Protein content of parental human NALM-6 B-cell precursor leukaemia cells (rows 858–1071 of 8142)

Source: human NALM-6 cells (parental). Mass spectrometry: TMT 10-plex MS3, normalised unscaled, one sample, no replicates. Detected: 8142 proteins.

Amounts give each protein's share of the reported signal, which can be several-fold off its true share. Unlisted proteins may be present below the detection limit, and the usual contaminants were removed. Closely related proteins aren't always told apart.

gene name	accession	name	abundance (ppm)
ITGB1	P05556	Integrin beta-1	280
DHX29	Q7Z478	ATP-dependent RNA helicase DHX29	280
AIMP1	Q12904	Aminoacyl tRNA synthase complex-interacting multifunctional protein 1	280
EIF3J	O75822	Eukaryotic translation initiation factor 3 subunit J	280
RPL10A	P62906	Large ribosomal subunit protein uL1	280
PSMD4	P55036	26S proteasome non-ATPase regulatory subunit 4	280
LIG3	P49916	DNA ligase 3	280
FAM49B	GENCDS_ENST00000517654.5	family with sequence similarity 49 member B	280
SKP1	P63208	S-phase kinase-associated protein 1	280
CORO1C	Q9ULV4	Coronin-1C	280
APBB1IP	Q7Z5R6	Amyloid beta A4 precursor protein-binding family B member 1-interacting protein	280
ATP6V1B2	P21281	V-type proton ATPase subunit B, brain isoform	280
DCTN2	Q13561	Dynactin subunit 2	280
SMARCE1	Q969G3	SWI/SNF-related matrix-associated actin-dependent regulator of chromatin subfamily E member 1	280
PCBP1	Q15365	Poly(rC)-binding protein 1	280
TP53BP1	Q12888	TP53-binding protein 1	280
RPS11	P62280	Small ribosomal subunit protein uS17	280
KDM1A	O60341	Lysine-specific histone demethylase 1A	280
EIF2A	Q9BY44	Eukaryotic translation initiation factor 2A	280
SDHB	P21912	Succinate dehydrogenase [ubiquinone] iron-sulfur subunit, mitochondrial	280
HSD17B10	Q99714	3-hydroxyacyl-CoA dehydrogenase type-2	280
GATAD2A	Q86YP4	Transcriptional repressor p66-alpha	280
DNAJC2	Q99543	DnaJ homolog subfamily C member 2	280
EPS15L1	Q9UBC2	Epidermal growth factor receptor substrate 15-like 1	280
PPIP5K2	O43314	Inositol hexakisphosphate and diphosphoinositol-pentakisphosphate kinase 2	280
XAB2	Q9HCS7	Pre-mRNA-splicing factor SYF1	280
SCP2	P22307	Sterol carrier protein 2	270
MT1X	P80297	Metallothionein-1X	270
CPNE3	O75131	Copine-3	270
AFDN	P55196	Afadin	270
DRG1	Q9Y295	Developmentally-regulated GTP-binding protein 1	270
SEC24C	P53992	Protein transport protein Sec24C	270
TNKS1BP1	Q9C0C2	182 kDa tankyrase-1-binding protein	270
VIRMA	Q69YN4	Protein virilizer homolog	270
AP2B1	P63010	AP-2 complex subunit beta	270
GRPEL1	Q9HAV7	GrpE protein homolog 1, mitochondrial	270
ZRANB2	O95218	Zinc finger Ran-binding domain-containing protein 2	270
STK10	O94804	Serine/threonine-protein kinase 10	270
KHDRBS1	Q07666	KH domain-containing, RNA-binding, signal transduction-associated protein 1	270
POLR2A	P24928	DNA-directed RNA polymerase II subunit RPB1	270
LRRC40	Q9H9A6	Leucine-rich repeat-containing protein 40	270
SORD	Q00796	Sorbitol dehydrogenase	270
RFC4	P35249	Replication factor C subunit 4	270
DDX39B	Q13838	Spliceosome RNA helicase DDX39B	270
IDH1	O75874	Isocitrate dehydrogenase [NADP] cytoplasmic	270
ATXN10	Q9UBB4	Ataxin-10	270
AP1G1	O43747	AP-1 complex subunit gamma-1	270
POLDIP3	Q9BY77	Polymerase delta-interacting protein 3	270
FAM120A	Q9NZB2	Constitutive coactivator of PPAR-gamma-like protein 1	270
TARDBP	Q13148	TAR DNA-binding protein 43	270
HERC2	O95714	E3 ubiquitin-protein ligase HERC2	270
SWAP70	Q9UH65	Switch-associated protein 70	270
MCAM	P43121	Cell surface glycoprotein MUC18	270
THOC1	Q96FV9	THO complex subunit 1	270
DDX50	Q9BQ39	ATP-dependent RNA helicase DDX50	270
SCRIB	GENCDS_ENST00000320476.7	scribbled planar cell polarity protein	270
RPL27	P61353	Large ribosomal subunit protein eL27	270
PPA2	Q9H2U2	Inorganic pyrophosphatase 2, mitochondrial	270
MAPRE1	Q15691	Microtubule-associated protein RP/EB family member 1	270
MMS19	Q96T76	MMS19 nucleotide excision repair protein homolog	270
SMG1	Q96Q15	Serine/threonine-protein kinase SMG1	270
TIMELESS	Q9UNS1	Protein timeless homolog	270
ACAD9	Q9H845	Complex I assembly factor ACAD9, mitochondrial	270
NRDC	O43847	Nardilysin	270
ADSL	P30566	Adenylosuccinate lyase	270
MDC1	Q14676	Mediator of DNA damage checkpoint protein 1	270
HADH	Q16836	Hydroxyacyl-coenzyme A dehydrogenase, mitochondrial	270
CSTF3	Q12996	Cleavage stimulation factor subunit 3	270
SUCLA2	Q9P2R7	Succinate--CoA ligase [ADP-forming] subunit beta, mitochondrial	270
MAT2A	P31153	S-adenosylmethionine synthase isoform type-2	270
USP15	Q9Y4E8	Ubiquitin carboxyl-terminal hydrolase 15	270
FMNL1	O95466	Formin-like protein 1	270
AHCYL1	O43865	S-adenosylhomocysteine hydrolase-like protein 1	270
RRP12	Q5JTH9	RRP12-like protein	270
SOD2	P04179	Superoxide dismutase [Mn], mitochondrial	270
GBP4	Q96PP9	Guanylate-binding protein 4	270
SEC16A	O15027	Protein transport protein Sec16A	260
ERP29	P30040	Endoplasmic reticulum resident protein 29	260
FKBP4	Q02790	Peptidyl-prolyl cis-trans isomerase FKBP4	260
SEC23IP	Q9Y6Y8	SEC23-interacting protein	260
DNAJC9	Q8WXX5	DnaJ homolog subfamily C member 9	260
TTLL12	Q14166	Tubulin--tyrosine ligase-like protein 12	260
ARPC1B	O15143	Actin-related protein 2/3 complex subunit 1B	260
SLTM	Q9NWH9	SAFB-like transcription modulator	260
AASS	Q9UDR5	Alpha-aminoadipic semialdehyde synthase, mitochondrial	260
EIF3G	O75821	Eukaryotic translation initiation factor 3 subunit G	260
SLC25A12	O75746	Electrogenic aspartate/glutamate antiporter SLC25A12, mitochondrial	260
ERCC6L	Q2NKX8	DNA excision repair protein ERCC-6-like	260
EBF1	Q9UH73	Transcription factor COE1	260
SNX6	Q9UNH7	Sorting nexin-6	260
CDKN2AIP	Q9NXV6	CDKN2A-interacting protein	260
SBNO1	A3KN83	Protein strawberry notch homolog 1	260
ACO1	P21399	Cytoplasmic aconitate hydratase	260
ATL3	Q6DD88	Atlastin-3	260
PSMB2	P49721	Proteasome subunit beta type-2	260
PSME3	P61289	Proteasome activator complex subunit 3	260
PES1	O00541	Pescadillo homolog	260
SUB1	P53999	Activated RNA polymerase II transcriptional coactivator p15	260
ADSS	GENCDS_ENST00000366535.3	adenylosuccinate synthase	260
RDX	P35241	Radixin	260
GNL3	Q9BVP2	Guanine nucleotide-binding protein-like 3	260
CHCHD3	Q9NX63	MICOS complex subunit MIC19	260
EIF2B1	Q14232	Translation initiation factor eIF2B subunit alpha	260
RPRD2	Q5VT52	Regulation of nuclear pre-mRNA domain-containing protein 2	260
CPSF2	Q9P2I0	Cleavage and polyadenylation specificity factor subunit 2	260
CORO7-PAM16	GENCDS_ENST00000572467.5	CORO7-PAM16 readthrough	260
NAA10	P41227	N-alpha-acetyltransferase 10	260
PPIG	Q13427	Peptidyl-prolyl cis-trans isomerase G	260
VLDLR	P98155	Very low-density lipoprotein receptor	260
RNMT	O43148	mRNA cap guanine-N(7) methyltransferase	260
BIRC6	Q9NR09	Dual E2 ubiquitin-conjugating enzyme/E3 ubiquitin-protein ligase BIRC6	260
HDGFL2	Q7Z4V5	Hepatoma-derived growth factor-related protein 2	260
TTC37	GENCDS_ENST00000358746.6	tetratricopeptide repeat domain 37	260
NLN	Q9BYT8	Neurolysin, mitochondrial	260
MAP1A	P78559	Microtubule-associated protein 1A	260
RPL34	P49207	Large ribosomal subunit protein eL34	260
UPF2	Q9HAU5	Regulator of nonsense transcripts 2	260
DOCK11	Q5JSL3	Dedicator of cytokinesis protein 11	250
UBE2N	P61088	Ubiquitin-conjugating enzyme E2 N	250
USP34	Q70CQ2	Ubiquitin carboxyl-terminal hydrolase 34	250
TROVE2	GENCDS_ENST00000400968.6	TROVE domain family member 2	250
PALD1	Q9ULE6	Paladin	250
ZZEF1	O43149	Zinc finger ZZ-type and EF-hand domain-containing protein 1	250
PCK2	Q16822	Phosphoenolpyruvate carboxykinase [GTP], mitochondrial	250
STAT5A	P42229	Signal transducer and activator of transcription 5A	250
WDR36	Q8NI36	WD repeat-containing protein 36	250
CDC40	O60508	Pre-mRNA-processing factor 17	250
GCC2	Q8IWJ2	GRIP and coiled-coil domain-containing protein 2	250
PRPF3	O43395	U4/U6 small nuclear ribonucleoprotein Prp3	250
ANXA5	P08758	Annexin A5	250
ELAVL1	Q15717	ELAV-like protein 1	250
TRIM33	Q9UPN9	E3 ubiquitin-protein ligase TRIM33	250
RPL18A	Q02543	Large ribosomal subunit protein eL20	250
DDX27	Q96GQ7	Probable ATP-dependent RNA helicase DDX27	250
RPL15	P61313	Large ribosomal subunit protein eL15	250
VASP	P50552	Vasodilator-stimulated phosphoprotein	250
RHOA	P61586	Transforming protein RhoA	250
STK38	Q15208	Serine/threonine-protein kinase 38	250
AIP	O00170	AH receptor-interacting protein	250
CHAF1A	Q13111	Chromatin assembly factor 1 subunit A	250
ZC3H18	Q86VM9	Zinc finger CCCH domain-containing protein 18	250
RFC2	P35250	Replication factor C subunit 2	250
LUZP1	Q86V48	Leucine zipper protein 1	250
POLR3A	O14802	DNA-directed RNA polymerase III subunit RPC1	250
NUCKS1	Q9H1E3	Nuclear ubiquitous casein and cyclin-dependent kinase substrate 1	250
STT3A	P46977	Dolichyl-diphosphooligosaccharide--protein glycosyltransferase subunit STT3A	250
GSS	P48637	Glutathione synthetase	250
GAK	O14976	Cyclin-G-associated kinase	250
RRP1B	Q14684	Ribosomal RNA processing protein 1 homolog B	250
EHMT2	Q96KQ7	Histone-lysine N-methyltransferase EHMT2	250
POLE	Q07864	DNA polymerase epsilon catalytic subunit A	250
CUL5	Q93034	Cullin-5	250
SMU1	Q2TAY7	WD40 repeat-containing protein SMU1	250
CDK11B	P21127	Cyclin-dependent kinase 11B	250
NBAS	A2RRP1	NBAS subunit of NRZ tethering complex	250
XPNPEP1	Q9NQW7	Xaa-Pro aminopeptidase 1	250
MT2A	P02795	Metallothionein-2	250
DNAJC8	O75937	DnaJ homolog subfamily C member 8	250
PKN1	Q16512	Serine/threonine-protein kinase N1	250
RPS24	P62847	Small ribosomal subunit protein eS24	250
NOL11	Q9H8H0	Nucleolar protein 11	250
PPP2R2A	P63151	Serine/threonine-protein phosphatase 2A 55 kDa regulatory subunit B alpha isoform	250
RPL13A	P40429	Large ribosomal subunit protein uL13	250
DHX36	Q9H2U1	ATP-dependent DNA/RNA helicase DHX36	250
PABPN1	Q86U42	Polyadenylate-binding protein 2	250
HIBCH	Q6NVY1	3-hydroxyisobutyryl-CoA hydrolase, mitochondrial	250
SRPK1	Q96SB4	SRSF protein kinase 1	250
TBL3	Q12788	Transducin beta-like protein 3	250
CDC42	P60953	Cell division control protein 42 homolog	250
DDOST	P39656	Dolichyl-diphosphooligosaccharide--protein glycosyltransferase 48 kDa subunit	250
FKBP3	Q00688	Peptidyl-prolyl cis-trans isomerase FKBP3	240
FAM208A	GENCDS_ENST00000493960.6	family with sequence similarity 208 member A	240
RBM6	P78332	RNA-binding protein 6	240
SLC25A24	Q6NUK1	Mitochondrial adenyl nucleotide antiporter SLC25A24	240
RAB1B	Q9H0U4	Ras-related protein Rab-1B	240
RPL35	P42766	Large ribosomal subunit protein uL29	240
NANS	Q9NR45	N-acetylneuraminate-9-phosphate synthase	240
SAP18	O00422	Histone deacetylase complex subunit SAP18	240
CRNKL1	Q9BZJ0	Crooked neck-like protein 1	240
PCM1	Q15154	Pericentriolar material 1 protein	240
HIST1H1C	GENCDS_ENST00000343677.3	histone cluster 1 H1 family member c	240
TBCE	Q15813	Tubulin-specific chaperone E	240
ROCK2	O75116	Rho-associated protein kinase 2	240
PRPF31	Q8WWY3	U4/U6 small nuclear ribonucleoprotein Prp31	240
RBM12	Q9NTZ6	RNA-binding protein 12	240
RPL12	P30050	Large ribosomal subunit protein uL11	240
USP47	Q96K76	Ubiquitin carboxyl-terminal hydrolase 47	240
NUP54	Q7Z3B4	Nucleoporin p54	240
AGPS	O00116	Alkyldihydroxyacetonephosphate synthase, peroxisomal	240
POLD3	Q15054	DNA polymerase delta subunit 3	240
PI4KA	P42356	Phosphatidylinositol 4-kinase alpha	240
CCDC124	Q96CT7	Coiled-coil domain-containing protein 124	240
NDC80	O14777	Kinetochore protein NDC80 homolog	240
CHAF1B	Q13112	Chromatin assembly factor 1 subunit B	240
CLIP1	P30622	CAP-Gly domain-containing linker protein 1	240
GDI1	P31150	Rab GDP dissociation inhibitor alpha	240
GSR	P00390	Glutathione reductase, mitochondrial	240
GPATCH8	Q9UKJ3	G patch domain-containing protein 8	240
NOC2L	Q9Y3T9	Nucleolar complex protein 2 homolog	240
THOP1	P52888	Thimet oligopeptidase	240
ADH5	P11766	Alcohol dehydrogenase class-3	240
PPP4R3A	Q6IN85	Serine/threonine-protein phosphatase 4 regulatory subunit 3A	240
GPHN	Q9NQX3	Gephyrin	240
HAT1	O14929	Histone acetyltransferase type B catalytic subunit	240
NOL8	Q76FK4	Nucleolar protein 8	240
SREK1	Q8WXA9	Splicing regulatory glutamine/lysine-rich protein 1	240
GLS	O94925	Glutaminase kidney isoform, mitochondrial	240
SARNP	P82979	SAP domain-containing ribonucleoprotein	240
PFDN2	Q9UHV9	Prefoldin subunit 2	240
HIST2H3D	GENCDS_ENST00000331491.1	histone cluster 2 H3 family member d	240
SH3KBP1	Q96B97	SH3 domain-containing kinase-binding protein 1	240
ASH2L	Q9UBL3	Set1/Ash2 histone methyltransferase complex subunit ASH2	240
ELP1	O95163	Elongator complex protein 1	240
ESF1	Q9H501	ESF1 homolog	240